NAE 21:2

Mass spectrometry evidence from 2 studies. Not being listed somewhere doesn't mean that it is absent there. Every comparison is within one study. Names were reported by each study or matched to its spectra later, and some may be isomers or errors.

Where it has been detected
lung (Mus musculus) | 1 study
liver (Mus musculus) | 1 study
brain (Mus musculus) | 1 study